## Sus scrofa PRDX1 Peroxiredoxin-1 [A0A286ZND5]

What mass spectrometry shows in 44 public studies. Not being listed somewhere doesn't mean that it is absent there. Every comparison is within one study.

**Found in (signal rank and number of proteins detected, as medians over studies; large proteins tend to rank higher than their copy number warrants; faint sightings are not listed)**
- pancreatic ductal organoids; #25 of 8300 (1 study)
- pancreas; #65 of 6500 (2 studies, 48 to 82)
- jejunum; #57 of 3500 (1 study)
- ileum; #65 of 3300 (1 study)
- jejunum (Sus scrofa domesticus with Porcine epidemic diarrhea virus); #43 of 1300 (1 study)
- peripheral blood mononuclear cells; #65 of 2800 (1 study)
- jejunum; #48 of 1300 (1 study)
- stomach pylorus; #76 of 3000 (1 study)
- lung; #94 of 4600 (1 study)
- distal colon; #86 of 3200 (1 study)
- cecum; #91 of 3500 (1 study)
- lung; #130 of 4200 (2 studies, 110 to 140)
- liver; #120 of 3700 (2 studies, 47 to 190)
- airway leukocytes; #110 of 2400 (1 study)
- lung lower lobe; #140 of 3200 (1 study)
- IPEC-J2 cells (Sus scrofa with Salmonella enterica); #120 of 2100 (1 study)
- pituitary gland; #220 of 6400 (1 study)
- IPEC-J2 cells; #120 of 2000 (1 study)
- lung upper lobe; #150 of 2900 (1 study)
- proximal colon; #170 of 3500 (1 study)
- left atrium; #210 of 5200 (1 study)
- endometrium; #220 of 5100 (1 study)
- fermented sausage (Sus scrofa with Lactococcus lactis); #140 of 1900 (1 study)
- right atrium; #240 of 5200 (1 study)
- right ventricle; #280 of 5000 (1 study)
- anterior pituitary cells; #330 of 6400 (1 study)
- small intestine submucosa; #150 of 1300 (1 study)
- left ventricle; #300 of 5000 (1 study)
- kidney; #250 of 3300 (1 study)
- longissimus dorsi muscle; #310 of 5100 (1 study)
- granulosa cells; #290 of 3700 (2 studies, 240 to 340)
- articular cartilage; #110 of 520 (1 study)
- duodenum; #290 of 3500 (1 study)
- bladder urothelium; #120 of 490 (1 study)
- skeletal muscle; #300 of 1900 (2 studies, 280 to 310)
- vocal fold; #270 of 1600 (1 study)
- caudate nucleus; #530 of 5100 (1 study)
- heart left ventricle; #370 of 2400 (2 studies)
- heart; #390 of 2400 (1 study)
- oocytes; #360 of 1700 (1 study)
- cerebral cortex; #580 of 4600 (1 study)
- glomerulus; #340 of 1400 (1 study)
- breast; #450 of 2200 (1 study)
- artery; #460 of 2100 (1 study)
- stomach fundus; #620 of 2400 (1 study)
- skeletal muscle; #380 of 780 (1 study)
- heart; #550 of 1400 (1 study)
- sperm; #670 of 1800 (1 study)
- sperm; #1100 of 1700 (1 study)

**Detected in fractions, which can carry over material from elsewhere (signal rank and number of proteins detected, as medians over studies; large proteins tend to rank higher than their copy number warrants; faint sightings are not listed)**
- kidney, cytosol; #40 of 1600 (1 study)
- liver, cytosol; #36 of 1300 (1 study)
- seminal plasma, extracellular vesicles; #60 of 1500 (4 studies, 50 to 160)
- liver, microsomes; #140 of 1800 (1 study)
- small intestine, decellularized extracellular matrix; #78 of 320 (1 study)
- stomach, decellularized extracellular matrix; #120 of 660 (1 study)
- gastric parietal cells, tubulovesicles; #220 of 2400 (1 study)
- gastric parietal cells, stimulation-associated vesicles; #230 of 2400 (1 study)
- small intestine, extracellular matrix; #140 of 700 (1 study)
- artery, decellularized extracellular matrix; #440 of 2400 (1 study)